## Histone-lysine N-methyltransferase SETD2 (Setd2), Mus musculus

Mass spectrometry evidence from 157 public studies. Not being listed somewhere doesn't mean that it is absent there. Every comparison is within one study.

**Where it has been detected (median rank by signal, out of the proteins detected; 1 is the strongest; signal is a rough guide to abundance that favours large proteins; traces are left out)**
- fetal liver HSPCs; no. 660 of 3800 (1 study)
- Th17 cells; no. 930 of 6000 (1 study)
- activated CD4+ T cells; no. 900 of 4600 (2 studies, 880 to 930)
- J774A.1 cells (Mus musculus with Mycobacterium smegmatis); no. 280 of 430 (1 study)
- embryo head; no. 1500 of 7400 (1 study)
- MH22a cells; no. 1400 of 6300 (1 study)
- lymph node T cells; no. 1500 of 7000 (1 study)
- E0771 cells; no. 1400 of 6000 (1 study)
- blood progenitor cells; no. 2000 of 8300 (1 study)
- cortical neurons (Mus musculus with West Nile virus); no. 1600 of 4800 (1 study)
- colon epithelium (Mus musculus with Citrobacter rodentium); no. 1900 of 6300 (1 study)
- spleen; no. 2200 of 8600 (3 studies, 2100 to 5600)
- mast cells; no. 2000 of 6600 (1 study)
- cortical GFP-negative cells; no. 1700 of 4700 (1 study)
- posterior presomitic mesoderm; no. 2200 of 7400 (1 study)
- mammary tumor cells; no. 1300 of 2700 (1 study)
- ML-1 cells; no. 2100 of 7000 (1 study)
- spinal cord stem cell cultures; no. 1800 of 4900 (1 study)
- Th2 cells; no. 2300 of 7200 (2 studies, 1200 to 3400)
- spleen B cells; no. 2100 of 5900 (2 studies, 2000 to 2300)
- anterior presomitic mesoderm; no. 2400 of 7500 (1 study)
- naive CD4+ T cells; no. 1800 of 4200 (2 studies, 1700 to 1900)
- B cells; no. 2200 of 6000 (3 studies, 590 to 2700)
- induced regulatory T cells; no. 1700 of 3800 (1 study)
- colon epithelial cells; no. 2400 of 7300 (2 studies, 1400 to 3400)
- somites; no. 2500 of 7500 (1 study)
- marginal zone B cells; no. 2000 of 4900 (1 study)
- splenic marginal zone B cells; no. 2000 of 4900 (1 study)
- MutuDC cells; no. 2300 of 6400 (1 study)
- B16-F10 cells; no. 2700 of 7400 (1 study)
- bone marrow inflammatory monocytes; no. 2600 of 6700 (1 study)
- pluripotent stem cells; no. 2700 of 7000 (1 study)
- bone marrow pro/pre-B cells; no. 2100 of 4200 (1 study)
- spinal cord macrophages; no. 3000 of 8400 (1 study)
- gonadal white adipocytes; no. 3000 of 7600 (1 study)
- neocortex; no. 2500 of 5100 (1 study)
- muscle stem cells; no. 2700 of 5900 (2 studies, 2600 to 2800)
- NSC-34 cells; no. 2800 of 6300 (1 study)
- activated B cells; no. 3200 of 7800 (2 studies, 2900 to 3500)
- retina; no. 2800 of 5900 (4 studies, 1800 to 4200)
- preCFU-E bone marrow progenitors; no. 2400 of 4400 (1 study)
- AML cells; no. 2700 of 5600 (1 study)
- bone marrow monocytes; no. 2400 of 4100 (1 study)
- neuroblastoma tumor; no. 3400 of 8200 (2 studies, 2400 to 4400)
- fibroblasts; no. 3300 of 7900 (1 study)
- NIH-3T3 cells; no. 3200 of 6800 (3 studies, 2900 to 3300)
- bone marrow-derived macrophages; no. 3500 of 8000 (2 studies, 2600 to 4400)
- MIN6 cells; no. 3600 of 8300 (1 study)
- embryonic stem cells; no. 3200 of 6400 (11 studies, middle half 2800 to 3600)
- preMegE bone marrow progenitors; no. 2600 of 4200 (1 study)
- T cells; no. 3300 of 6800 (2 studies, 2200 to 4400)
- primary neurons; no. 3800 of 9200 (1 study)
- embryonic fibroblasts; no. 3300 of 6800 (8 studies, middle half 2500 to 3800)
- hepatoma cells; no. 3800 of 8600 (1 study)
- T-cell blasts; no. 2600 of 4100 (1 study)
- spinal cord neural stem cells; no. 3000 of 5400 (1 study)
- CD4+ T cells; no. 3500 of 7200 (4 studies, 2500 to 4600)
- CD8+ T cells; no. 3500 of 6900 (7 studies, 1700 to 4800)
- ovary; no. 3500 of 6900 (2 studies, 3100 to 3900)
- activated splenocytes; no. 3000 of 5000 (1 study)
- cortical astrocytes; no. 3400 of 6500 (1 study)
- cortical neurons; no. 3100 of 5500 (3 studies, 1300 to 4600)
- head; no. 3200 of 5800 (1 study)
- inhibitory forebrain neurons; no. 2600 of 3800 (1 study)
- colon; no. 4100 of 9400 (2 studies, 2500 to 5800)
- cardiac outflow tract; no. 3400 of 6200 (1 study)
- Ba/F3 cells; no. 3000 of 4900 (1 study)
- microglia; no. 3600 of 7000 (5 studies, 2000 to 5700)
- J774A.1 cells; no. 3300 of 5900 (1 study)
- N9 microglia; no. 3500 of 6300 (1 study)
- forebrain excitatory neurons; no. 3000 of 4700 (1 study)
- striatum; no. 4100 of 8800 (1 study)
- spermatogonia; no. 3800 of 7300 (1 study)
- testis; no. 4400 of 9600 (2 studies, 3100 to 5700)
- embryo; no. 3400 of 5700 (1 study)
- round spermatids; no. 3800 of 7000 (1 study)
- BMA3.1A7 cells; no. 3400 of 5500 (1 study)
- spermatocytes; no. 3900 of 7000 (1 study)
- immortalized bone marrow-derived macrophages; no. 3300 of 4900 (3 studies, 2200 to 4000)
- C2C12 cells; no. 4100 of 7200 (1 study)
- kidney; no. 4500 of 8700 (2 studies, 4400 to 4600)
- mIMCD3 cells; no. 3600 of 5400 (1 study)
- cytotoxic T cells; no. 3900 of 6300 (2 studies, 3800 to 4100)
- mini-oocytes; no. 3900 of 6000 (1 study)
- RAW264.7 cells; no. 3900 of 6200 (1 study)
- CGR8 cells; no. 4000 of 6000 (1 study)
- pancreatic cancer cells; no. 4300 of 7100 (1 study)
- tenocytes; no. 4000 of 6200 (1 study)
- glomeruli; no. 5100 of 9700 (1 study)
- thymus; no. 4600 of 8000 (1 study)
- liver; no. 4300 of 6800 (10 studies, middle half 3200 to 4900)
- gastruloids; no. 3800 of 5500 (1 study)
- brain; no. 5300 of 9700 (2 studies, 5100 to 5500)
- lung; no. 4900 of 8200 (2 studies, 3800 to 6000)
- podocytes; no. 4700 of 7400 (1 study)
- hepatocytes; no. 4800 of 7700 (2 studies, 4500 to 5100)
- IMG microglial cells; no. 5000 of 7700 (2 studies, 4700 to 5400)
- forebrain; no. 5100 of 7600 (1 study)
- hippocampus; no. 5800 of 8400 (1 study)

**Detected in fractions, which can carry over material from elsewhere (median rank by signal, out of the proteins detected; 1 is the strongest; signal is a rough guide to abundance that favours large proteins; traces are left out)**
- forebrain excitatory neurons, nucleus; no. 330 of 2100 (1 study)
- pluripotent stem cells, chromatin; no. 840 of 5600 (1 study)
- liver, pericentric heterochromatin; no. 570 of 2100 (1 study)
- brain, pericentric heterochromatin; no. 800 of 2800 (1 study)
- C2C12 cells, nucleus; no. 1200 of 5800 (1 study)
- embryonic stem cells, chromatin; no. 930 of 3400 (4 studies, 660 to 1400)
- early differentiated embryonic stem cells, chromatin; no. 1100 of 4200 (1 study)

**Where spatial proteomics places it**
- nucleus, including nuclear pore complex; cortical neurons

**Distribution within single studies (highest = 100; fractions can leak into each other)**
- microglia 100, cultured microglia 10, BV-2 cells 8
- fractions of neural stem cells: nucleus 100, whole 42, cytosol 33

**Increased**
- anti-CD40 + IL-4 (40 h) vs naive [B cells purified from lymph nodes of adult C57BL/6 mice]: 1.7-fold (n=3)
- anti-IgM + IL-4 (40 h) vs naive [B cells purified from lymph nodes of adult C57BL/6 mice]: 1.6-fold (n=3)
- wild-type C. rodentium-attached cells (6 dpi) vs uninfected [EpCAM+ colonic epithelial cells sorted from distal colon of C57BL/6 mice]: 1.3-fold (n=3)
- CRM12 C. rodentium-attached cells (6 dpi) vs uninfected [EpCAM+ colonic epithelial cells sorted from distal colon of C57BL/6 mice]: 1.4-fold (n=3)
- wild-type Citrobacter rodentium infection vs uninfected [intestinal epithelial cells isolated from the colon of mice]: 1.3-fold (n=2)
- osmotic stress (sucrose 450 mosm/L, 24 h) vs control medium, both mock transfected [mouse embryonic fibroblast (MEF) cells]: 1.8-fold (n=5)
- 4F mini-oocytes (day 21) vs in vivo fully grown oocytes [oocyte-like cells (mini-oocytes) induced in culture from mouse embryonic stem cells vs fully grown oocytes collected from ovaries of mice]: 2.2-fold (n=3)
- early pachytene vs zygotene spermatocytes [sorted male germ cells from mouse testis]: 2.6-fold (n=3)

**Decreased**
- TLR9 ligand added vs none, in wild-type B cells stimulated with anti-IgM and anti-CD40 [splenic CD23+ B cells from mice, purified and stimulated in vitro]: 1.5-fold (n=4)
- TLR9 ligand added vs none, in Rock1 knockout B cells stimulated with anti-IgM and anti-CD40 [splenic CD23+ B cells from mice, purified and stimulated in vitro]: 1.4-fold (n=4)
- transfected Kdo2-lipid A (1 ng/mL, 24 h) vs untreated [immortalized bone-marrow-derived macrophages from mice]: 1.7-fold (n=3)
- 4 weeks vs 1 week of age [kidney of C57BL/6J mice]: 2.5-fold (n=10)
- IgE, IL-4 and IL-33 vs untreated [cultured primary mouse mast cells]: 1.7-fold (n=4)
- 24 h 2D culture of primary hepatocytes vs whole liver [primary hepatocytes isolated from liver of adult male C57BL/6NTac mice and 2D-cultured vs liver of adult male C57BL/6NTac mice]: quantified only in Liver (n=8)

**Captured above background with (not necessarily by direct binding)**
- biotin-labelled p300 proximity pull-down vs no-biotin control [streptavidin pull-downs from mouse gastruloids expressing a p300 proximity-labelling fusion]: 3-fold (n=3)
- TRF2 ChIP vs IgG ChIP [ChIP pull-downs of crosslinked chromatin from mouse liver]: 9.9-fold (n=4)

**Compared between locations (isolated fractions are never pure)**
- nucleus vs whole cell input [mouse neural stem cells]: 2.4-fold higher (n=4)
- nucleus vs cytosol [mouse neural stem cells]: 2.9-fold higher (n=4)

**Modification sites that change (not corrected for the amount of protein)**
- S1063 phosphorylation (E9Q5F9): quizartinib (24 h) vs untreated [mouse Ba/F3 cells expressing FLT3-ITD with the insertion in the juxtamembrane domain]: 2.1-fold lower (n=4)
- S1063 phosphorylation (E9Q5F9): 32 °C vs 37 °C, both in 350 mOsm/l medium [quiescent primary lung fibroblasts from mice, grown to confluence in culture]: 1.5-fold higher (n=2)
- S1326 phosphorylation (E9Q5F9): JAK2 V617F vs wild-type JAK2, both untreated [mouse Ba/F3 pro-B cells expressing JAK2]: quantified only in WT untreated (n=4)
- S1962 phosphorylation (E9Q5F9): HBSS starvation (1 h) vs fed DMEM, in ULK1-re-expressing cells [ULK1/ULK2 double knockout mouse embryonic fibroblasts]: 2.4-fold lower (n=5)
- S2053 and/or S2055 phosphorylation (E9Q5F9): JAK2 V617F vs wild-type JAK2, both untreated [mouse Ba/F3 pro-B cells expressing JAK2]: quantified only in WT untreated (n=4)
- S2053 and/or S2055 phosphorylation (E9Q5F9): Ybx1 shRNA knockdown vs non-targeting shRNA [mouse Ba/F3 pro-B cells expressing JAK2 V617F]: 1.8-fold higher (n=4)
- S2053 and/or S2055 phosphorylation (E9Q5F9): 32 °C vs 37 °C, both in 350 mOsm/l medium [quiescent primary lung fibroblasts from mice, grown to confluence in culture]: 1.4-fold higher (n=2)
- S322 phosphorylation (E9Q5F9): Ybx1 shRNA knockdown vs non-targeting shRNA [mouse Ba/F3 pro-B cells expressing JAK2 V617F]: 1.7-fold higher (n=4)
- S324 phosphorylation (E9Q5F9): Ybx1 shRNA knockdown vs non-targeting shRNA [mouse Ba/F3 pro-B cells expressing JAK2 V617F]: 1.7-fold higher (n=4)
- S345 phosphorylation (E9Q5F9): BVD-523 vs no inhibitor, Erk1 R84S, day 3 [mouse NIH3T3 cell clones stably expressing human Erk1]: 4.7-fold lower (n=3)
- S439 phosphorylation (E9Q5F9): TrkC D240A;D242A knock-in vs wild type [cortex of 4-6 week-old mice]: 1.4-fold lower (n=4)
- S614 phosphorylation (E9Q5F9): ruxolitinib and EPO vs EPO alone, wild-type JAK2 [mouse Ba/F3 pro-B cells expressing JAK2]: 1.6-fold higher (n=4)
- S614 phosphorylation (E9Q5F9): Ybx1 shRNA knockdown vs non-targeting shRNA [mouse Ba/F3 pro-B cells expressing JAK2 V617F]: 2.4-fold higher (n=4)
- S614 and/or S624 phosphorylation (E9Q5F9): 450 mOsm/l medium vs 350 mOsm/l control, both at 37 °C [quiescent primary lung fibroblasts from mice, grown to confluence in culture]: 1.4-fold lower (n=2)
- S614 and/or S624 phosphorylation (E9Q5F9): 32 °C vs 37 °C, both in 350 mOsm/l medium [quiescent primary lung fibroblasts from mice, grown to confluence in culture]: 1.4-fold higher (n=2)
- S624 phosphorylation (E9Q5F9): ruxolitinib and EPO vs EPO alone, wild-type JAK2 [mouse Ba/F3 pro-B cells expressing JAK2]: 1.7-fold higher (n=4)
- S624 phosphorylation (E9Q5F9): Ybx1 shRNA knockdown vs non-targeting shRNA [mouse Ba/F3 pro-B cells expressing JAK2 V617F]: 4.2-fold higher (n=4)
- S633 phosphorylation (E9Q5F9): JAK2 V617F vs wild-type JAK2, both untreated [mouse Ba/F3 pro-B cells expressing JAK2]: 1.7-fold lower (n=4)
- S633 phosphorylation (E9Q5F9): MEK inhibitor vs DMSO [mouse Ba/F3 pro-B cells expressing JAK2 V617F]: 4-fold lower (n=4)
- S633 phosphorylation (E9Q5F9): 32 °C vs 37 °C, both in 350 mOsm/l medium [quiescent primary lung fibroblasts from mice, grown to confluence in culture]: 1.4-fold higher (n=2)
- S707 phosphorylation (E9Q5F9): 4OHT induction of cRAF-ErT2 (2 h) vs non-induced, both with DMSO [Erk1-knockout, Erk2-null mouse embryonic stem cells expressing analogue-sensitive Erk2 Q103A and inducible cRAF-ErT2]: 1.5-fold higher (n=3)
- S753 phosphorylation (E9Q5F9): insulin (100 nM, 10 min) vs no insulin, in control cells [mouse 3T3-L1 adipocytes differentiated in culture]: 2.2-fold higher (n=6)
- S753 phosphorylation (E9Q5F9): insulin (100 nM, 10 min) vs no insulin, in dexamethasone-treated cells [mouse 3T3-L1 adipocytes differentiated in culture]: 1.8-fold higher (n=4)
- S753 phosphorylation (E9Q5F9): insulin (100 nM, 10 min) vs no insulin, in MPQ-treated cells [mouse 3T3-L1 adipocytes differentiated in culture]: 2.2-fold higher (n=4)
- S753 phosphorylation (E9Q5F9): insulin (100 nM, 10 min) vs no insulin, in antimycin A-treated cells [mouse 3T3-L1 adipocytes differentiated in culture]: 1.9-fold higher (n=4)
- S753 phosphorylation (E9Q5F9): chronic insulin vs untreated, both insulin-stimulated [mouse 3T3-L1 adipocytes differentiated in culture]: 1.7-fold lower (n=4)
- S753 phosphorylation (E9Q5F9): day 3 vs day 1 after plating, Erk1 R84H [mouse NIH3T3 cell clones stably expressing human Erk1]: 2.4-fold lower (n=3)
- S94 phosphorylation (E9Q5F9): high KCl (56 mM, 5 min) vs low KCl (5.6 mM, 5 min) [cultured hippocampal neurons from mouse embryos (DIV21)]: 2.2-fold higher (n=4)
- S94 phosphorylation (E9Q5F9): pilocarpine-induced status epilepticus vs mock treatment, both 4 h after, diazepam given to both [hippocampus of adult male C57BL/6N mice]: 1.7-fold lower (n=4)
- T1846 phosphorylation (E9Q5F9): Ybx1 shRNA knockdown vs non-targeting shRNA [mouse Ba/F3 pro-B cells expressing JAK2 V617F]: 2.2-fold lower (n=4)